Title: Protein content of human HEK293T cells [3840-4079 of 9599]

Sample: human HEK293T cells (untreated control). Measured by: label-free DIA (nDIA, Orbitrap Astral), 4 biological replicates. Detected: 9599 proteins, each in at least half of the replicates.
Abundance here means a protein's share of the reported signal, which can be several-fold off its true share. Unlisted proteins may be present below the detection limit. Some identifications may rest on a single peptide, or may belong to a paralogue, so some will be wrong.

3840. ACOT8 Acyl-coenzyme A thioesterase 8 [O14734] — 29 ppm
3841. AMFR E3 ubiquitin-protein ligase AMFR [Q9UKV5] — 29 ppm
3842. ANKRD28 Serine/threonine-protein phosphatase 6 regulatory ankyrin repeat subunit A [O15084] — 29 ppm
3843. TRNT1 CCA tRNA nucleotidyltransferase 1, mitochondrial [Q96Q11] — 29 ppm
3844. COMMD5 COMM domain-containing protein 5 [Q9GZQ3] — 29 ppm
3845. MAX Protein max [P61244] — 29 ppm
3846. LYN Tyrosine-protein kinase Lyn [P07948] — 29 ppm
3847. GPATCH8 G patch domain-containing protein 8 [Q9UKJ3] — 29 ppm
3848. USP28 Ubiquitin carboxyl-terminal hydrolase 28 [Q96RU2] — 29 ppm
3849. CD276 CD276 antigen [Q5ZPR3] — 29 ppm
3850. DPH1 2-(3-amino-3-carboxypropyl)histidine synthase subunit 1 [Q9BZG8] — 29 ppm
3851. WAPL Wings apart-like protein homolog [Q7Z5K2] — 29 ppm
3852. SAP130 Histone deacetylase complex subunit SAP130 [Q9H0E3] — 29 ppm
3853. GIPC3 PDZ domain-containing protein GIPC3 [Q8TF64] — 29 ppm
3854. OTULINL Inactive ubiquitin thioesterase OTULINL [Q9NUU6] — 29 ppm
3855. NF1 Neurofibromin [P21359] — 29 ppm
3856. SMC6 Structural maintenance of chromosomes protein 6 [Q96SB8] — 29 ppm
3857. FBXO3 F-box only protein 3 [Q9UK99] — 29 ppm
3858. RRP7A Ribosomal RNA-processing protein 7 homolog A [Q9Y3A4] — 29 ppm
3859. ADAM17 Disintegrin and metalloproteinase domain-containing protein 17 [P78536] — 29 ppm
3860. CCDC97 Coiled-coil domain-containing protein 97 [Q96F63] — 29 ppm
3861. PPP4R2 Serine/threonine-protein phosphatase 4 regulatory subunit 2 [Q9NY27] — 29 ppm
3862. COQ5 2-methoxy-6-polyprenyl-1,4-benzoquinol methylase, mitochondrial [Q5HYK3] — 29 ppm
3863. CDC42BPB Serine/threonine-protein kinase MRCK beta [Q9Y5S2] — 29 ppm
3864. ERI1 3'-5' exoribonuclease 1 [Q8IV48] — 29 ppm
3865. ZNF579 Zinc finger protein 579 [Q8NAF0] — 29 ppm
3866. ARPIN Arpin [Q7Z6K5] — 29 ppm
3867. GPALPP1 GPALPP motifs-containing protein 1 [Q8IXQ4] — 29 ppm
3868. LGALS1 Galectin-1 [P09382] — 29 ppm
3869. CTU1 Cytoplasmic tRNA 2-thiolation protein 1 [Q7Z7A3] — 29 ppm
3870. ANKZF1 tRNA endonuclease ANKZF1 [Q9H8Y5] — 29 ppm
3871. HAUS6 HAUS augmin-like complex subunit 6 [Q7Z4H7] — 29 ppm
3872. ZMYM3 Zinc finger MYM-type protein 3 [Q14202] — 29 ppm
3873. SLC44A2 Choline transporter-like protein 2 [Q8IWA5] — 29 ppm
3874. GOLPH3 Golgi phosphoprotein 3 [Q9H4A6] — 29 ppm
3875. SMARCD2 SWI/SNF-related matrix-associated actin-dependent regulator of chromatin subfamily D member 2 [Q92925] — 29 ppm
3876. NECAP2 Adaptin ear-binding coat-associated protein 2 [Q9NVZ3] — 29 ppm
3877. SQSTM1 Sequestosome-1 [Q13501] — 29 ppm
3878. SBNO2 Protein strawberry notch homolog 2 [Q9Y2G9] — 29 ppm
3879. UNG Uracil-DNA glycosylase [P13051] — 29 ppm
3880. POGLUT2 Protein O-glucosyltransferase 2 [Q6UW63] — 29 ppm
3881. ANLN Anillin [Q9NQW6] — 29 ppm
3882. SLC18B1 MFS-type transporter SLC18B1 [Q6NT16] — 29 ppm
3883. CYBA Cytochrome b-245 light chain [P13498] — 29 ppm
3884. ITGAV Integrin alpha-V [P06756] — 29 ppm
3885. MAN2C1 Alpha-mannosidase 2C1 [Q9NTJ4] — 29 ppm
3886. SLIT1 Slit homolog 1 protein [O75093] — 29 ppm
3887. ENDOD1 Endonuclease domain-containing 1 protein [O94919] — 29 ppm
3888. PEX1 Peroxisomal ATPase PEX1 [O43933] — 29 ppm
3889. THADA tRNA (32-2'-O)-methyltransferase regulator THADA [Q6YHU6] — 29 ppm
3890. EBP 3-beta-hydroxysteroid-Delta(8),Delta(7)-isomerase [Q15125] — 29 ppm
3891. ITPR3 Inositol 1,4,5-trisphosphate-gated calcium channel ITPR3 [Q14573] — 29 ppm
3892. ARRB1 Beta-arrestin-1 [P49407] — 29 ppm
3893. CBX8 Chromobox protein homolog 8 [Q9HC52] — 29 ppm
3894. OGFOD1 Prolyl 3-hydroxylase OGFOD1 [Q8N543] — 29 ppm
3895. PRKAR2B cAMP-dependent protein kinase type II-beta regulatory subunit [P31323] — 29 ppm
3896. FUCA1 Tissue alpha-L-fucosidase [P04066] — 29 ppm
3897. NME3 Nucleoside diphosphate kinase 3 [Q13232] — 29 ppm
3898. NDC80 Kinetochore protein NDC80 homolog [O14777] — 28 ppm
3899. GSDME Gasdermin-E [O60443] — 28 ppm
3900. NECAP1 Adaptin ear-binding coat-associated protein 1 [Q8NC96] — 28 ppm
3901. GATC Glutamyl-tRNA(Gln) amidotransferase subunit C, mitochondrial [O43716] — 28 ppm
3902. COG1 Conserved oligomeric Golgi complex subunit 1 [Q8WTW3] — 28 ppm
3903. SUDS3 Sin3 histone deacetylase corepressor complex component SDS3 [Q9H7L9] — 28 ppm
3904. EGFR Epidermal growth factor receptor [P00533] — 28 ppm
3905. PCCB Propionyl-CoA carboxylase beta chain, mitochondrial [P05166] — 28 ppm
3906. LPCAT2 Lysophosphatidylcholine acyltransferase 2 [Q7L5N7] — 28 ppm
3907. BRAT1 Integrator complex assembly factor BRAT1 [Q6PJG6] — 28 ppm
3908. DPYSL4 Dihydropyrimidinase-related protein 4 [O14531] — 28 ppm
3909. ACSF3 Malonate--CoA ligase ACSF3, mitochondrial [Q4G176] — 28 ppm
3910. POGLUT1 Protein O-glucosyltransferase 1 [Q8NBL1] — 28 ppm
3911. STRN Striatin [O43815] — 28 ppm
3912. MIER1 Mesoderm induction early response protein 1 [Q8N108] — 28 ppm
3913. PNMA3 Paraneoplastic antigen Ma3 [Q9UL41] — 28 ppm
3914. AAR2 Protein AAR2 homolog [Q9Y312] — 28 ppm
3915. SH3KBP1 SH3 domain-containing kinase-binding protein 1 [Q96B97] — 28 ppm
3916. CBLL1 E3 ubiquitin-protein ligase Hakai [Q75N03] — 28 ppm
3917. RAP2B Ras-related protein Rap-2b [P61225] — 28 ppm
3918. MMP24OS Protein MMP24OS [A0A0U1RRL7] — 28 ppm
3919. TRAF6 TNF receptor-associated factor 6 [Q9Y4K3] — 28 ppm
3920. RPP38 Ribonuclease P protein subunit p38 [P78345] — 28 ppm
3921. ELP5 Elongator complex protein 5 [Q8TE02] — 28 ppm
3922. SFT2D3 Vesicle transport protein SFT2C [Q587I9] — 28 ppm
3923. ABHD12 Lysophosphatidylserine lipase ABHD12 [Q8N2K0] — 28 ppm
3924. AKAP9 A-kinase anchor protein 9 [Q99996] — 28 ppm
3925. PTPN2 Tyrosine-protein phosphatase non-receptor type 2 [P17706] — 28 ppm
3926. MORC3 MORC family CW-type zinc finger protein 3 [Q14149] — 28 ppm
3927. MEAK7 MTOR-associated protein MEAK7 [Q6P9B6] — 28 ppm
3928. CDC16 Cell division cycle protein 16 homolog [Q13042] — 28 ppm
3929. EML3 Echinoderm microtubule-associated protein-like 3 [Q32P44] — 28 ppm
3930. ECD Protein ecdysoneless homolog [O95905] — 28 ppm
3931. RNF213 E3 ubiquitin-protein ligase RNF213 [Q63HN8] — 28 ppm
3932. MLYCD Malonyl-CoA decarboxylase, mitochondrial [O95822] — 28 ppm
3933. EIF4E2 Eukaryotic translation initiation factor 4E type 2 [O60573] — 28 ppm
3934. SNX4 Sorting nexin-4 [O95219] — 28 ppm
3935. DNAJC13 DnaJ homolog subfamily C member 13 [O75165] — 28 ppm
3936. DPEP1 Dipeptidase 1 [P16444] — 28 ppm
3937. SMG1 Serine/threonine-protein kinase SMG1 [Q96Q15] — 28 ppm
3938. SMAD2 Mothers against decapentaplegic homolog 2 [Q15796] — 28 ppm
3939. CRAT Carnitine O-acetyltransferase [P43155] — 28 ppm
3940. MT-ND5 NADH-ubiquinone oxidoreductase chain 5 [P03915] — 28 ppm
3941. B3GAT3 Galactosylgalactosylxylosylprotein 3-beta-glucuronosyltransferase 3 [O94766] — 28 ppm
3942. KIAA0319L Dyslexia-associated protein KIAA0319-like protein [Q8IZA0] — 28 ppm
3943. GALK2 N-acetylgalactosamine kinase [Q01415] — 28 ppm
3944. SSU72 RNA polymerase II subunit A C-terminal domain phosphatase SSU72 [Q9NP77] — 28 ppm
3945. RAP1A Ras-related protein Rap-1A [P62834] — 28 ppm
3946. SMG8 Nonsense-mediated mRNA decay factor SMG8 [Q8ND04] — 28 ppm
3947. AGGF1 Angiogenic factor with G patch and FHA domains 1 [Q8N302] — 28 ppm
3948. ARHGEF7 Rho guanine nucleotide exchange factor 7 [Q14155] — 28 ppm
3949. MAD1L1 Mitotic spindle assembly checkpoint protein MAD1 [Q9Y6D9] — 28 ppm
3950. RABEPK Rab9 effector protein with kelch motifs [Q7Z6M1] — 28 ppm
3951. SRC Proto-oncogene tyrosine-protein kinase Src [P12931] — 28 ppm
3952. PRC1 Protein regulator of cytokinesis 1 [O43663] — 28 ppm
3953. ZNF768 Zinc finger protein 768 [Q9H5H4] — 28 ppm
3954. PRCP Lysosomal Pro-X carboxypeptidase [P42785] — 28 ppm
3955. SLC38A1 Sodium-coupled neutral amino acid symporter 1 [Q9H2H9] — 28 ppm
3956. RALBP1 RalA-binding protein 1 [Q15311] — 28 ppm
3957. DUS3L tRNA-dihydrouridine(47) synthase [NAD(P)(+)]-like [Q96G46] — 28 ppm
3958. SMAD9 Mothers against decapentaplegic homolog 9 [O15198] — 28 ppm
3959. DVL1 Segment polarity protein dishevelled homolog DVL-1 [O14640] — 28 ppm
3960. SRCAP Helicase SRCAP [Q6ZRS2] — 28 ppm
3961. PI4K2A Phosphatidylinositol 4-kinase type 2-alpha [Q9BTU6] — 28 ppm
3962. HIP1R Huntingtin-interacting protein 1-related protein [O75146] — 28 ppm
3963. ABR Active breakpoint cluster region-related protein [Q12979] — 28 ppm
3964. IFRD2 Interferon-related developmental regulator 2 [Q12894] — 28 ppm
3965. PRORP Mitochondrial ribonuclease P catalytic subunit [O15091] — 28 ppm
3966. MED17 Mediator of RNA polymerase II transcription subunit 17 [Q9NVC6] — 28 ppm
3967. RETREG3 Reticulophagy regulator 3 [Q86VR2] — 28 ppm
3968. ZC3H7A Zinc finger CCCH domain-containing protein 7A [Q8IWR0] — 28 ppm
3969. FASTKD5 FAST kinase domain-containing protein 5, mitochondrial [Q7L8L6] — 28 ppm
3970. EXD2 Exonuclease 3'-5' domain-containing protein 2 [Q9NVH0] — 28 ppm
3971. REPIN1 DNA-binding protein REPIN1 [Q9BWE0] — 28 ppm
3972. CCZ1B/CCZ1 Vacuolar fusion protein CCZ1 homolog B [P86790] — 28 ppm
3973. C8orf82 UPF0598 protein C8orf82 [Q6P1X6] — 28 ppm
3974. TMTC3 Protein O-mannosyl-transferase TMTC3 [Q6ZXV5] — 28 ppm
3975. PTPN12 Tyrosine-protein phosphatase non-receptor type 12 [Q05209] — 28 ppm
3976. COG5 Conserved oligomeric Golgi complex subunit 5 [Q9UP83] — 28 ppm
3977. GNB1L Guanine nucleotide-binding protein subunit beta-like protein 1 [Q9BYB4] — 28 ppm
3978. PRUNE1 Exopolyphosphatase PRUNE1 [Q86TP1] — 28 ppm
3979. CDKAL1 Threonylcarbamoyladenosine tRNA methylthiotransferase [Q5VV42] — 27 ppm
3980. CYSTM1 Cysteine-rich and transmembrane domain-containing protein 1 [Q9H1C7] — 27 ppm
3981. MYCBP2 E3 ubiquitin-protein ligase MYCBP2 [O75592] — 27 ppm
3982. NCK2 Cytoplasmic protein NCK2 [O43639] — 27 ppm
3983. PDLIM4 PDZ and LIM domain protein 4 [P50479] — 27 ppm
3984. GAK Cyclin-G-associated kinase [O14976] — 27 ppm
3985. UFSP2 Ufm1-specific protease 2 [Q9NUQ7] — 27 ppm
3986. RABEP1 Rab GTPase-binding effector protein 1 [Q15276] — 27 ppm
3987. BORCS5 BLOC-1-related complex subunit 5 [Q969J3] — 27 ppm
3988. KIF3A Kinesin-like protein KIF3A [Q9Y496] — 27 ppm
3989. MOCS2 Molybdopterin synthase catalytic subunit [O96007] — 27 ppm
3990. FBLIM1 Filamin-binding LIM protein 1 [Q8WUP2] — 27 ppm
3991. ABT1 Activator of basal transcription 1 [Q9ULW3] — 27 ppm
3992. MAP7D2 MAP7 domain-containing protein 2 [Q96T17] — 27 ppm
3993. PHF3 PHD finger protein 3 [Q92576] — 27 ppm
3994. NCAPD3 Condensin-2 complex subunit D3 [P42695] — 27 ppm
3995. CPA4 Carboxypeptidase A4 [Q9UI42] — 27 ppm
3996. VASP Vasodilator-stimulated phosphoprotein [P50552] — 27 ppm
3997. QPCTL Glutaminyl-peptide cyclotransferase-like protein [Q9NXS2] — 27 ppm
3998. PRTFDC1 Phosphoribosyltransferase domain-containing protein 1 [Q9NRG1] — 27 ppm
3999. GPR179 Probable G-protein coupled receptor 179 [Q6PRD1] — 27 ppm
4000. RACGAP1 Rac GTPase-activating protein 1 [Q9H0H5] — 27 ppm
4001. TTF2 Transcription termination factor 2 [Q9UNY4] — 27 ppm
4002. BIN1 Myc box-dependent-interacting protein 1 [O00499] — 27 ppm
4003. ANAPC2 Anaphase-promoting complex subunit 2 [Q9UJX6] — 27 ppm
4004. MRPS21 Small ribosomal subunit protein bS21m [P82921] — 27 ppm
4005. TRIM24 Transcription intermediary factor 1-alpha [O15164] — 27 ppm
4006. MFN2 Mitofusin-2 [O95140] — 27 ppm
4007. STK38 Serine/threonine-protein kinase 38 [Q15208] — 27 ppm
4008. TIMM22 Mitochondrial import inner membrane translocase subunit Tim22 [Q9Y584] — 27 ppm
4009. TSC2 Tuberin [P49815] — 27 ppm
4010. STAG1 Cohesin subunit SA-1 [Q8WVM7] — 27 ppm
4011. TRAFD1 TRAF-type zinc finger domain-containing protein 1 [O14545] — 27 ppm
4012. SULT1A1 Sulfotransferase 1A1 [P50225] — 27 ppm
4013. NT5C3A Cytosolic 5'-nucleotidase 3A [Q9H0P0] — 27 ppm
4014. MPP2 MAGUK p55 subfamily member 2 [Q14168] — 27 ppm
4015. CCS Copper chaperone for superoxide dismutase [O14618] — 27 ppm
4016. POLG DNA polymerase subunit gamma-1 [P54098] — 27 ppm
4017. ANKS1A Ankyrin repeat and SAM domain-containing protein 1A [Q92625] — 27 ppm
4018. HOMER1 Homer protein homolog 1 [Q86YM7] — 27 ppm
4019. MED29 Mediator of RNA polymerase II transcription subunit 29 [Q9NX70] — 27 ppm
4020. CHAC2 Glutathione-specific gamma-glutamylcyclotransferase 2 [Q8WUX2] — 27 ppm
4021. CCDC59 Thyroid transcription factor 1-associated protein 26 [Q9P031] — 27 ppm
4022. CAV1 Caveolin-1 [Q03135] — 27 ppm
4023. NARF Nuclear prelamin A recognition factor [Q9UHQ1] — 27 ppm
4024. GIT1 ARF GTPase-activating protein GIT1 [Q9Y2X7] — 27 ppm
4025. DST Dystonin [Q03001] — 27 ppm
4026. FCSK L-fucose kinase [Q8N0W3] — 27 ppm
4027. LEMD2 LEM domain-containing protein 2 [Q8NC56] — 27 ppm
4028. PACS2 Phosphofurin acidic cluster sorting protein 2 [Q86VP3] — 27 ppm
4029. ALDH1A2 Retinal dehydrogenase 2 [O94788] — 27 ppm
4030. MAK16 Protein MAK16 homolog [Q9BXY0] — 27 ppm
4031. POLR3B DNA-directed RNA polymerase III subunit RPC2 [Q9NW08] — 27 ppm
4032. CXXC1 CXXC-type zinc finger protein 1 [Q9P0U4] — 27 ppm
4033. ZZEF1 Zinc finger ZZ-type and EF-hand domain-containing protein 1 [O43149] — 27 ppm
4034. TSR2 Pre-rRNA-processing protein TSR2 homolog [Q969E8] — 27 ppm
4035. IGSF8 Immunoglobulin superfamily member 8 [Q969P0] — 27 ppm
4036. CLIP1 CAP-Gly domain-containing linker protein 1 [P30622] — 27 ppm
4037. RRM2B Ribonucleoside-diphosphate reductase subunit M2 B [Q7LG56] — 27 ppm
4038. CFAP91 Cilia- and flagella-associated protein 91 [Q7Z4T9] — 27 ppm
4039. WIPF1 WAS/WASL-interacting protein family member 1 [O43516] — 27 ppm
4040. SLU7 Pre-mRNA-splicing factor SLU7 [O95391] — 27 ppm
4041. ANAPC10 Anaphase-promoting complex subunit 10 [Q9UM13] — 27 ppm
4042. IMPACT Protein IMPACT [Q9P2X3] — 27 ppm
4043. WASHC4 WASH complex subunit 4 [Q2M389] — 27 ppm
4044. ZMYM2 Zinc finger MYM-type protein 2 [Q9UBW7] — 27 ppm
4045. MORF4L1 Mortality factor 4-like protein 1 [Q9UBU8] — 27 ppm
4046. LATS1 Serine/threonine-protein kinase LATS1 [O95835] — 27 ppm
4047. ANAPC4 Anaphase-promoting complex subunit 4 [Q9UJX5] — 27 ppm
4048. BCKDK Branched-chain alpha-ketoacid dehydrogenase kinase [O14874] — 27 ppm
4049. PRKCI Protein kinase C iota type [P41743] — 27 ppm
4050. DNA2 DNA replication ATP-dependent helicase/nuclease DNA2 [P51530] — 27 ppm
4051. ISCU Iron-sulfur cluster assembly enzyme ISCU [Q9H1K1] — 27 ppm
4052. FXYD6 FXYD domain-containing ion transport regulator 6 [Q9H0Q3] — 27 ppm
4053. ARFGEF2 Brefeldin A-inhibited guanine nucleotide-exchange protein 2 [Q9Y6D5] — 27 ppm
4054. HERC1 Probable E3 ubiquitin-protein ligase HERC1 [Q15751] — 27 ppm
4055. POFUT2 GDP-fucose protein O-fucosyltransferase 2 [Q9Y2G5] — 27 ppm
4056. CEP44 Centrosomal protein of 44 kDa [Q9C0F1] — 27 ppm
4057. ATRX Transcriptional regulator ATRX [P46100] — 27 ppm
4058. YEATS2 YEATS domain-containing protein 2 [Q9ULM3] — 27 ppm
4059. NUDT15 Nucleotide triphosphate diphosphatase NUDT15 [Q9NV35] — 27 ppm
4060. PTPN9 Tyrosine-protein phosphatase non-receptor type 9 [P43378] — 27 ppm
4061. TNS3 Tensin-3 [Q68CZ2] — 27 ppm
4062. ERBIN Erbin [Q96RT1] — 27 ppm
4063. C9orf78 Splicing factor C9orf78 [Q9NZ63] — 27 ppm
4064. CAAP1 Caspase activity and apoptosis inhibitor 1 [Q9H8G2] — 27 ppm
4065. CTSL Procathepsin L [P07711] — 27 ppm
4066. CNOT11 CCR4-NOT transcription complex subunit 11 [Q9UKZ1] — 27 ppm
4067. MRPL51 Large ribosomal subunit protein mL51 [Q4U2R6] — 27 ppm
4068. IRS4 Insulin receptor substrate 4 [O14654] — 27 ppm
4069. GOLT1B Vesicle transport protein GOT1B [Q9Y3E0] — 27 ppm
4070. ACADS Short-chain specific acyl-CoA dehydrogenase, mitochondrial [P16219] — 27 ppm
4071. TTC19 Tetratricopeptide repeat protein 19, mitochondrial [Q6DKK2] — 27 ppm
4072. KATNA1 Katanin p60 ATPase-containing subunit A1 [O75449] — 27 ppm
4073. TACC3 Transforming acidic coiled-coil-containing protein 3 [Q9Y6A5] — 27 ppm
4074. NHERF2 Na(+)/H(+) exchange regulatory cofactor NHE-RF2 [Q15599] — 27 ppm
4075. SCRN3 Secernin-3 [Q0VDG4] — 27 ppm
4076. CARNMT1 Carnosine N-methyltransferase [Q8N4J0] — 27 ppm
4077. CENPC Centromere protein C [Q03188] — 27 ppm
4078. SPTY2D1 Protein SPT2 homolog [Q68D10] — 27 ppm
4079. FOXK2 Forkhead box protein K2 [Q01167] — 27 ppm